PRRC2A, Protein PRRC2A in Macaca mulatta

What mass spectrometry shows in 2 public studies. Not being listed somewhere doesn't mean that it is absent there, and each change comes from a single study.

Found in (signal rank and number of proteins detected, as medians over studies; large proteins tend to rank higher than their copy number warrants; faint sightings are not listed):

thymus  no. 3000 of 6800 (1 study)
spleen  no. 3600 of 6400 (1 study)
adrenal gland  no. 4300 of 7100 (1 study)
pituitary gland  no. 4900 of 7200 (1 study)

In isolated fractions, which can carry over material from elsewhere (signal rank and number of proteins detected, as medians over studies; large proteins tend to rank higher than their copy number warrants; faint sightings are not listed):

prefrontal cortex, heat-stable fraction  no. 240 of 1200 (1 study)